**Proteins of wild-type mouse fetal liver hematopoietic stem and progenitor cells at E14.5 [1-235 of 3760]**

At embryonic day 14.5 the fetal liver is the main site of blood formation in the mouse. Hematopoietic stem and progenitor cells were sorted from it as lineage-negative, Sca-1-positive, c-Kit-positive (LSK) cells from wild-type embryos and profiled by label-free mass spectrometry. They served as controls for embryos lacking Beclin 1 in blood cells.

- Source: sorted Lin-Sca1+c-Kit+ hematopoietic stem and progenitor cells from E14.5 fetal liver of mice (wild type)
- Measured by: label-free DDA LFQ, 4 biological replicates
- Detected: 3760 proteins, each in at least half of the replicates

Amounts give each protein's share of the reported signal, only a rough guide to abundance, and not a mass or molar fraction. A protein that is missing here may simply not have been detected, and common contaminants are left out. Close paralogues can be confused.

| rank | symbol | name | abundance (%) |
| --- | --- | --- | --- |
| 1 | Actb | Actin, cytoplasmic 1 | 11 |
| 2 | H4c1 | Histone H4 | 10 |
| 3 | H2ac12/H2aj/H2ac15/… | Histone H2A type 1-H | 4.5 |
| 4 | H2bc4/H2bc18/H2bc9/… | Histone H2B type 1-C/E/G | 4.1 |
| 5 | Hspa8 | Heat shock cognate 71 kDa protein | 3.2 |
| 6 | Eef1a1 | Elongation factor 1-alpha 1 | 2.8 |
| 7 | Tuba1b | Tubulin alpha-1B chain | 2.4 |
| 8 | Gapdh | Glyceraldehyde-3-phosphate dehydrogenase | 2 |
| 9 | Hsp90ab1 | Heat shock protein HSP 90-beta | 1.9 |
| 10 | H3c2 | Histone H3.2 | 1.8 |
| 11 | Ppia | Peptidyl-prolyl cis-trans isomerase A | 1.6 |
| 12 | Hspd1 | 60 kDa heat shock protein, mitochondrial | 1.4 |
| 13 | Atp5f1a | ATP synthase F(1) complex subunit alpha, mitochondrial | 1.4 |
| 14 | Atp5f1b | ATP synthase F(1) complex catalytic subunit beta, mitochondrial | 1.3 |
| 15 | Eno1 | Alpha-enolase | 1.2 |
| 16 | Tubb4b | Tubulin beta-4B chain | 1.2 |
| 17 | H1-2 | Histone H1.2 | 0.89 |
| 18 | Hspa5 | Endoplasmic reticulum chaperone BiP | 0.83 |
| 19 | Cse1l | Exportin-2 | 0.78 |
| 20 | P4hb | Protein disulfide-isomerase | 0.74 |
| 21 | Pdia3 | Protein disulfide-isomerase A3 | 0.68 |
| 22 | Rps27a | Ubiquitin-ribosomal protein eS31 fusion protein | 0.56 |
| 23 | Pkm | Pyruvate kinase PKM | 0.55 |
| 24 | Calr | Calreticulin | 0.55 |
| 25 | Glud1 | Glutamate dehydrogenase 1, mitochondrial | 0.53 |
| 26 | Hba | Hemoglobin subunit alpha | 0.53 |
| 27 | Ldha | L-lactate dehydrogenase A chain | 0.52 |
| 28 | Hbb-b1 | Hemoglobin subunit beta-1 | 0.51 |
| 29 | Hspa9 | Stress-70 protein, mitochondrial | 0.5 |
| 30 | Myh9 | Myosin-9 | 0.49 |
| 31 | Hsp90b1 | Endoplasmin | 0.47 |
| 32 | Eef2 | Elongation factor 2 | 0.45 |
| 33 | Tkt | Transketolase | 0.44 |
| 34 | Mdh2 | Malate dehydrogenase, mitochondrial | 0.43 |
| 35 | Vcp | Transitional endoplasmic reticulum ATPase | 0.41 |
| 36 | Ncl | Nucleolin | 0.4 |
| 37 | Vim | Vimentin | 0.39 |
| 38 | Cfl1 | Cofilin-1 | 0.36 |
| 39 | Ywhae | 14-3-3 protein epsilon | 0.34 |
| 40 | Tubb5 | Tubulin beta-5 chain | 0.33 |
| 41 | Pgk1 | Phosphoglycerate kinase 1 | 0.29 |
| 42 | Tln1 | Talin-1 | 0.28 |
| 43 | Tpi1 | Triosephosphate isomerase | 0.28 |
| 44 | Aldoa | Fructose-bisphosphate aldolase A | 0.28 |
| 45 | Hnrnpk | Heterogeneous nuclear ribonucleoprotein K | 0.27 |
| 46 | Pdia6 | Protein disulfide-isomerase A6 | 0.27 |
| 47 | Rplp2 | Large ribosomal subunit protein P2 | 0.26 |
| 48 | Aldh2 | Aldehyde dehydrogenase, mitochondrial | 0.26 |
| 49 | Hsp90aa1 | Heat shock protein HSP 90-alpha | 0.23 |
| 50 | Hnrnpu | Heterogeneous nuclear ribonucleoprotein U | 0.23 |
| 51 | Prdx2 | Peroxiredoxin-2 | 0.23 |
| 52 | Rack1 | Small ribosomal subunit protein RACK1 | 0.22 |
| 53 | Hnrnpa2b1 | Heterogeneous nuclear ribonucleoproteins A2/B1 | 0.21 |
| 54 | Ywhaz | 14-3-3 protein zeta/delta | 0.21 |
| 55 | Ran | GTP-binding nuclear protein Ran | 0.2 |
| 56 | Plcl2 | Inactive phospholipase C-like protein 2 | 0.2 |
| 57 | Eif5a | Eukaryotic translation initiation factor 5A-1 | 0.2 |
| 58 | Rpsa | Small ribosomal subunit protein uS2 | 0.2 |
| 59 | Cltc | Clathrin heavy chain 1 | 0.19 |
| 60 | Pcbp1 | Poly(rC)-binding protein 1 | 0.18 |
| 61 | Canx | Calnexin | 0.18 |
| 62 | Myl6 | Myosin light polypeptide 6 | 0.17 |
| 63 | Lcp1 | Plastin-2 | 0.16 |
| 64 | Npm1 | Nucleophosmin | 0.16 |
| 65 | Rps8 | Small ribosomal subunit protein eS8 | 0.16 |
| 66 | Lmnb1 | Lamin-B1 | 0.16 |
| 67 | Rps3 | Small ribosomal subunit protein uS3 | 0.16 |
| 68 | Pfn1 | Profilin-1 | 0.15 |
| 69 | Rpl4 | Large ribosomal subunit protein uL4 | 0.15 |
| 70 | Slc25a5 | ADP/ATP translocase 2 | 0.15 |
| 71 | Ddx5 | Probable ATP-dependent RNA helicase DDX5 | 0.15 |
| 72 | Rpl23 | Large ribosomal subunit protein uL14 | 0.14 |
| 73 | Rplp0 | Large ribosomal subunit protein uL10 | 0.14 |
| 74 | Cct6a | T-complex protein 1 subunit zeta | 0.14 |
| 75 | Ttyh2 | Protein tweety homolog 2 | 0.14 |
| 76 | Macroh2a1 | Core histone macro-H2A.1 | 0.14 |
| 77 | Ftl1 | Ferritin light chain 1 | 0.14 |
| 78 | Hnrnpc | Heterogeneous nuclear ribonucleoproteins C1/C2 | 0.13 |
| 79 | Eif4a1 | Eukaryotic initiation factor 4A-I | 0.13 |
| 80 | Got2 | Aspartate aminotransferase, mitochondrial | 0.13 |
| 81 | Idh2 | Isocitrate dehydrogenase [NADP], mitochondrial | 0.13 |
| 82 | Rpl7a | Large ribosomal subunit protein eL8 | 0.13 |
| 83 | Hspa2 | Heat shock-related 70 kDa protein 2 | 0.13 |
| 84 | Slc25a4 | ADP/ATP translocase 1 | 0.12 |
| 85 | H1-1 | Histone H1.1 | 0.12 |
| 86 | Coro1a | Coronin-1A | 0.12 |
| 87 | Hnrnpm | Heterogeneous nuclear ribonucleoprotein M | 0.11 |
| 88 | Kpnb1 | Importin subunit beta-1 | 0.11 |
| 89 | Hnrnpa3 | Heterogeneous nuclear ribonucleoprotein A3 | 0.11 |
| 90 | Rps18 | Small ribosomal subunit protein uS13 | 0.11 |
| 91 | Cct7 | T-complex protein 1 subunit eta | 0.11 |
| 92 | Pdia4 | Protein disulfide-isomerase A4 | 0.1 |
| 93 | Uba1 | Ubiquitin-like modifier-activating enzyme 1 | 0.1 |
| 94 | Mpo | Myeloperoxidase | 0.1 |
| 95 | Trim28 | Transcription intermediary factor 1-beta | 0.1 |
| 96 | Prdx1 | Peroxiredoxin-1 | 0.1 |
| 97 | Prdx6 | Peroxiredoxin-6 | 0.099 |
| 98 | Rpl6 | Large ribosomal subunit protein eL6 | 0.099 |
| 99 | Set | Protein SET | 0.098 |
| 100 | Pabpc1 | Polyadenylate-binding protein 1 | 0.097 |
| 101 | Tcp1 | T-complex protein 1 subunit alpha | 0.096 |
| 102 | Cct5 | T-complex protein 1 subunit epsilon | 0.096 |
| 103 | Cct3 | T-complex protein 1 subunit gamma | 0.096 |
| 104 | Ddx39b | Spliceosome RNA helicase Ddx39b | 0.096 |
| 105 | Actn4 | Alpha-actinin-4 | 0.095 |
| 106 | Aff4 | AF4/FMR2 family member 4 | 0.094 |
| 107 | Ptma | Prothymosin alpha | 0.093 |
| 108 | Cct8 | T-complex protein 1 subunit theta | 0.093 |
| 109 | Hadha | Trifunctional enzyme subunit alpha, mitochondrial | 0.093 |
| 110 | Hnrnpl | Heterogeneous nuclear ribonucleoprotein L | 0.091 |
| 111 | Sfpq | Splicing factor, proline- and glutamine-rich | 0.091 |
| 112 | Hnrnpa1 | Heterogeneous nuclear ribonucleoprotein A1 | 0.089 |
| 113 | Phb1 | Prohibitin 1 | 0.088 |
| 114 | Cct4 | T-complex protein 1 subunit delta | 0.088 |
| 115 | H1-5 | Histone H1.5 | 0.087 |
| 116 | Eef1b | Elongation factor 1-beta | 0.086 |
| 117 | Rps3a | Small ribosomal subunit protein eS1 | 0.086 |
| 118 | Rpn1 | Dolichyl-diphosphooligosaccharide--protein glycosyltransferase subunit 1 | 0.086 |
| 119 | Cct2 | T-complex protein 1 subunit beta | 0.085 |
| 120 | Arhgdia | Rho GDP-dissociation inhibitor 1 | 0.085 |
| 121 | Rps25 | Small ribosomal subunit protein eS25 | 0.085 |
| 122 | Ppib | Peptidyl-prolyl cis-trans isomerase B | 0.084 |
| 123 | Eef1d | Elongation factor 1-delta | 0.084 |
| 124 | Hspa4 | Heat shock 70 kDa protein 4 | 0.082 |
| 125 | Ptbp1 | Polypyrimidine tract-binding protein 1 | 0.081 |
| 126 | Shmt2 | Serine hydroxymethyltransferase, mitochondrial | 0.08 |
| 127 | Rps6 | Small ribosomal subunit protein eS6 | 0.078 |
| 128 | Pa2g4 | Proliferation-associated protein 2G4 | 0.077 |
| 129 | Acaa2 | 3-ketoacyl-CoA thiolase, mitochondrial | 0.076 |
| 130 | Uqcrc1 | Cytochrome b-c1 complex subunit 1, mitochondrial | 0.075 |
| 131 | Rpl3 | Large ribosomal subunit protein uL3 | 0.073 |
| 132 | Rps7 | Small ribosomal subunit protein eS7 | 0.072 |
| 133 | Phgdh | D-3-phosphoglycerate dehydrogenase | 0.071 |
| 134 | Hnrnpd | Heterogeneous nuclear ribonucleoprotein D0 | 0.069 |
| 135 | Eef1g | Elongation factor 1-gamma | 0.068 |
| 136 | Ptges3 | Prostaglandin E synthase 3 | 0.067 |
| 137 | Tagln2 | Transgelin-2 | 0.067 |
| 138 | Hnrnpab | Heterogeneous nuclear ribonucleoprotein A/B | 0.067 |
| 139 | Rpl18 | Large ribosomal subunit protein eL18 | 0.067 |
| 140 | Aco2 | Aconitate hydratase, mitochondrial | 0.067 |
| 141 | Rps5 | Small ribosomal subunit protein uS7 | 0.066 |
| 142 | H1-4 | Histone H1.4 | 0.065 |
| 143 | Pcbp2 | Poly(rC)-binding protein 2 | 0.064 |
| 144 | Hbb-y | Hemoglobin subunit epsilon-Y2 | 0.064 |
| 145 | Rpl7 | Large ribosomal subunit protein uL30 | 0.064 |
| 146 | Rps2 | Small ribosomal subunit protein uS5 | 0.063 |
| 147 | Rps9 | Small ribosomal subunit protein uS4 | 0.063 |
| 148 | Hbz | Hemoglobin subunit zeta | 0.062 |
| 149 | Pcna | Proliferating cell nuclear antigen | 0.062 |
| 150 | Tardbp | TAR DNA-binding protein 43 | 0.06 |
| 151 | Anxa6 | Annexin A6 | 0.06 |
| 152 | Nme1 | Nucleoside diphosphate kinase A | 0.059 |
| 153 | Rpl22 | Large ribosomal subunit protein eL22 | 0.058 |
| 154 | Fabp5 | Fatty acid-binding protein 5 | 0.057 |
| 155 | Phb2 | Prohibitin-2 | 0.057 |
| 156 | Rps4x | Small ribosomal subunit protein eS4 | 0.056 |
| 157 | Rpl12 | Large ribosomal subunit protein uL11 | 0.056 |
| 158 | Uqcrc2 | Cytochrome b-c1 complex subunit 2, mitochondrial | 0.056 |
| 159 | Hnrnpf | Heterogeneous nuclear ribonucleoprotein F | 0.056 |
| 160 | Rpl13 | Large ribosomal subunit protein eL13 | 0.056 |
| 161 | Mdh1 | Malate dehydrogenase, cytoplasmic | 0.056 |
| 162 | Gpi | Glucose-6-phosphate isomerase | 0.056 |
| 163 | Actc1 | Actin, alpha cardiac muscle 1 | 0.056 |
| 164 | Tuba4a | Tubulin alpha-4A chain | 0.054 |
| 165 | Arhgdib | Rho GDP-dissociation inhibitor 2 | 0.054 |
| 166 | Calm1 | Calmodulin-1 | 0.053 |
| 167 | Slc25a3 | Solute carrier family 25 member 3 | 0.053 |
| 168 | Mif | Macrophage migration inhibitory factor | 0.053 |
| 169 | Lama2 | Laminin subunit alpha-2 | 0.05 |
| 170 | Flna | Filamin-A | 0.05 |
| 171 | Hnrnpa0 | Heterogeneous nuclear ribonucleoprotein A0 | 0.05 |
| 172 | Vdac1 | Non-selective voltage-gated ion channel VDAC1 | 0.05 |
| 173 | Etfa | Electron transfer flavoprotein subunit alpha, mitochondrial | 0.049 |
| 174 | Anp32b | Acidic leucine-rich nuclear phosphoprotein 32 family member B | 0.049 |
| 175 | Stip1 | Stress-induced-phosphoprotein 1 | 0.048 |
| 176 | Ddx3x/D1Pas1 | ATP-dependent RNA helicase DDX3X | 0.048 |
| 177 | Afp | Alpha-fetoprotein | 0.048 |
| 178 | Rpl14 | Large ribosomal subunit protein eL14 | 0.048 |
| 179 | Hspe1 | 10 kDa heat shock protein, mitochondrial | 0.047 |
| 180 | Hmgb2 | High mobility group protein B2 | 0.047 |
| 181 | Wac | WW domain-containing adapter protein with coiled-coil | 0.047 |
| 182 | Nap1l1 | Nucleosome assembly protein 1-like 1 | 0.046 |
| 183 | Mybbp1a | Myb-binding protein 1A | 0.045 |
| 184 | Gpx1 | Glutathione peroxidase 1 | 0.045 |
| 185 | Nono | Non-POU domain-containing octamer-binding protein | 0.045 |
| 186 | Hmgb1 | High mobility group protein B1 | 0.045 |
| 187 | Cyb5a | Cytochrome b5 | 0.044 |
| 188 | Mcm3 | DNA replication licensing factor MCM3 | 0.044 |
| 189 | Rpl17 | Large ribosomal subunit protein uL22 | 0.043 |
| 190 | Sub1 | Activated RNA polymerase II transcriptional coactivator p15 | 0.043 |
| 191 | Atp5pb | ATP synthase peripheral stalk subunit b, mitochondrial | 0.042 |
| 192 | Gstp1/Gstp2 | Glutathione S-transferase P 1 | 0.042 |
| 193 | Rpl8 | Large ribosomal subunit protein uL2 | 0.042 |
| 194 | Cbx3 | Chromobox protein homolog 3 | 0.042 |
| 195 | Rps14 | Small ribosomal subunit protein uS11 | 0.042 |
| 196 | Msn | Moesin | 0.041 |
| 197 | Myl12b | Myosin regulatory light chain 12B | 0.041 |
| 198 | Actr3 | Actin-related protein 3 | 0.041 |
| 199 | Anp32a | Acidic leucine-rich nuclear phosphoprotein 32 family member A | 0.041 |
| 200 | Rps19 | Small ribosomal subunit protein eS19 | 0.04 |
| 201 | Elavl1 | ELAV-like protein 1 | 0.04 |
| 202 | Lgals1 | Galectin-1 | 0.039 |
| 203 | Atic | Bifunctional purine biosynthesis protein ATIC | 0.039 |
| 204 | Snrpd2 | Small nuclear ribonucleoprotein Sm D2 | 0.038 |
| 205 | Ssr1 | Translocon-associated protein subunit alpha | 0.038 |
| 206 | Atp5po | ATP synthase peripheral stalk subunit OSCP, mitochondrial | 0.038 |
| 207 | Ppp2r1a | Serine/threonine-protein phosphatase 2A 65 kDa regulatory subunit A alpha isoform | 0.038 |
| 208 | Hnrnph1 | Heterogeneous nuclear ribonucleoprotein H | 0.037 |
| 209 | Rpl27 | Large ribosomal subunit protein eL27 | 0.037 |
| 210 | Rplp1 | Large ribosomal subunit protein P1 | 0.037 |
| 211 | Sdha | Succinate dehydrogenase [ubiquinone] flavoprotein subunit, mitochondrial | 0.037 |
| 212 | Rps12 | Small ribosomal subunit protein eS12 | 0.035 |
| 213 | Ddost | Dolichyl-diphosphooligosaccharide--protein glycosyltransferase 48 kDa subunit | 0.035 |
| 214 | Vdac2 | Non-selective voltage-gated ion channel VDAC2 | 0.034 |
| 215 | Cs | Citrate synthase, mitochondrial | 0.034 |
| 216 | Rps28 | Small ribosomal subunit protein eS28 | 0.034 |
| 217 | Ndufs1 | NADH-ubiquinone oxidoreductase 75 kDa subunit, mitochondrial | 0.034 |
| 218 | Txn | Thioredoxin | 0.033 |
| 219 | Ruvbl1 | RuvB-like 1 | 0.033 |
| 220 | Khsrp | Far upstream element-binding protein 2 | 0.033 |
| 221 | Rpl30 | Large ribosomal subunit protein eL30 | 0.033 |
| 222 | Dhx9 | ATP-dependent RNA helicase A | 0.032 |
| 223 | Cdk5rap3 | CDK5 regulatory subunit-associated protein 3 | 0.032 |
| 224 | Ywhaq | 14-3-3 protein theta | 0.032 |
| 225 | Serpinh1 | Serpin H1 | 0.032 |
| 226 | Rps17 | Small ribosomal subunit protein eS17 | 0.032 |
| 227 | Gdi2 | Rab GDP dissociation inhibitor beta | 0.032 |
| 228 | Rpn2 | Dolichyl-diphosphooligosaccharide--protein glycosyltransferase subunit 2 | 0.031 |
| 229 | Ywhab | 14-3-3 protein beta/alpha | 0.031 |
| 230 | Eprs1 | Bifunctional glutamate/proline--tRNA ligase | 0.031 |
| 231 | H3-3a/H3-5 | Histone H3.3 | 0.03 |
| 232 | Cox4i1 | Cytochrome c oxidase subunit 4 isoform 1, mitochondrial | 0.03 |
| 233 | Rpl27a | Large ribosomal subunit protein uL15 | 0.03 |
| 234 | Rac2 | Ras-related C3 botulinum toxin substrate 2 | 0.03 |
| 235 | Rpl15 | Large ribosomal subunit protein eL15 | 0.03 |

Cytoplasmic actin, core histones, chaperones such as Hspa8 and Hsp90ab1, and glycolytic enzymes dominate the top of the list, as expected for small, rapidly dividing progenitor cells. Hemoglobin chains are present, which probably reflects erythroid cells carried over from the strongly erythropoietic fetal liver.